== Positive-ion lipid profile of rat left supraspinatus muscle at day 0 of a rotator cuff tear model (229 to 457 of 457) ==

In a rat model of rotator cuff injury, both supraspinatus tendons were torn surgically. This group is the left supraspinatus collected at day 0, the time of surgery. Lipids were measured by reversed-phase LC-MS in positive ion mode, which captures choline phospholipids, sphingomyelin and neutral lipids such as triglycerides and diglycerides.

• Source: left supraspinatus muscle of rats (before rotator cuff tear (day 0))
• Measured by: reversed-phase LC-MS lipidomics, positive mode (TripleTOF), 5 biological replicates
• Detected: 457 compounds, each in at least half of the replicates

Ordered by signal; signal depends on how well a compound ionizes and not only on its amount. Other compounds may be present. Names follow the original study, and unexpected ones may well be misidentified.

rank,molecule
229,TG 56:9
230,TG 53:7
231,PC 39:3
232,SM 38:0
233,PC 41:6
234,TG 58:4
235,PC 30:1
236,TG 55:8
237,PC 44:12
238,TG 55:1
239,SM 38:4
240,DG 36:5
241,PE P-36:0
242,LPC 20:1
243,DG 35:2
244,DG 35:1
245,TG 60:9
246,LPC P-18:0
247,TG 60:10
248,LPC 19:0
249,SM 44:1
250,PC 42:2
251,PS 40:4
252,DG 33:1
253,DG 40:4
254,SM 40:4
255,PC 42:5
256,PC 41:5
257,SM 43:2
258,TG 44:2
259,CE 18:2
260,PE P-36:5
261,PC 40:1
262,TG 53:0
263,TG 44:1
264,PC 34:2
265,PC 34:5
266,TG 60:8
267,SM 44:2
268,LPC 20:5
269,PC 21:3
270,SM 37:2
271,PE 21:4
272,PC 32:3
273,DG 33:0
274,DG 36:0
275,LPC 20:3
276,TG 57:7
277,TG 54:8
278,PE P-35:0
279,PE P-38:2
280,PC 44:6
281,TG 57:2
282,PC 40:2
283,TG 58:3
284,TG 60:5
285,DG 34:4
286,TG 60:11
287,PC 36:7
288,DG 37:2
289,TG 60:7
290,PC 17:0
291,TG 46:3
292,PC 29:0
293,PE 32:0
294,PE P-33:0
295,PE P-38:1
296,DG 42:10
297,SM 41:4
298,LPC 20:2
299,TG 57:8
300,LPC 15:0
301,PC 40:0
302,TG 51:6
303,DG 42:7
304,PC 42:1
305,PC 20:1
306,DG 38:1
307,LPE 19:0
308,PC 21:4
309,LPC 20:0
310,SM 32:1
311,SM 35:0
312,TG 49:4
313,PE P-32:1
314,TG 60:6
315,DG 30:0
316,PC 37:0
317,PC 41:4
318,DG 37:4
319,PC 42:3
320,TG 42:0
321,LPC 18:3
322,PC 39:8
323,PC 19:1
324,PC 38:0
325,SM 39:2
326,LPE 22:4
327,DG 38:7
328,PE P-42:4
329,LPC 24:0
330,PE 32:1
331,PC 42:4
332,TG 59:5
333,DG 35:3
334,DG 37:3
335,PC 22:2
336,PC 23:5
337,TG 52:7
338,PC 39:2
339,PS 40:8
340,SM 35:2
341,LPC 17:1
342,PS 40:1
343,DG 33:2
344,PC 39:1
345,PS 24:0
346,DG 37:1
347,PE P-33:1
348,PC 20:0
349,TG 60:12
350,TG 60:4
351,TG 40:1
352,PC 31:2
353,TG 42:2
354,PC 38:9
355,PE 40:7
356,PA 35:1
357,TG 57:9
358,LPC 22:4
359,DG 35:0
360,DG 40:3
361,TG 59:4
362,TG 62:11
363,CE 22:6
364,TG 42:1
365,TG 62:12
366,LPC 22:0
367,DG 42:3
368,TG 58:11
369,LPC 14:0
370,PE 33:1
371,MG 18:2
372,PC 19:2
373,TG 56:1
374,DG 40:2
375,PE 32:2
376,PE 19:1
377,MG 18:1
378,DG 39:4
379,PC 28:0
380,DG 36:6
381,PE 19:2
382,PC 21:1
383,PC 44:5
384,PE 36:6
385,PC 32:4
386,PC 24:4
387,SM 39:0
388,TG 62:10
389,PC 30:6
390,DG 32:3
391,TG 58:2
392,LPE 20:3
393,PC 44:4
394,MG 22:5
395,DG 42:5
396,LPC 24:1
397,PC 34:6
398,CE 20:3
399,PC 20:2
400,PC 33:4
401,DG 30:1
402,PC 22:5
403,DG 42:2
404,TG 59:3
405,TG 56:10
406,CE 18:1
407,PC 41:1
408,TG 62:7
409,PS 38:6
410,SM 32:2
411,TG 62:13
412,PC 25:3
413,TG 60:3
414,PC 30:4
415,PC 18:0
416,MG 16:0
417,PC 25:2
418,CE 18:3
419,TG 54:9
420,CE 20:2
421,DG 37:0
422,PA 50:6
423,PC 50:6
424,CE 22:4
425,PC 36:2
426,LPC 22:1
427,CE 20:5
428,LPC 23:0
429,PC 22:4
430,TG 60:13
431,CE 16:0
432,DG 38:0
433,SM 30:1
434,PC 24:3
435,TG 62:5
436,DG 42:0
437,MG 18:0
438,CE 16:1
439,TG 58:1
440,DG 39:0
441,TG 62:4
442,TG 56:0
443,TG 62:14
444,DG 40:0
445,SM 32:0
446,SM 33:2
447,TG 62:8
448,TG 62:3
449,TG 60:2
450,TG 59:2
451,MG 20:0
452,SM 31:1
453,TG 61:4
454,MG 22:0
455,DG 41:0
456,TG 54:4
457,TG 61:2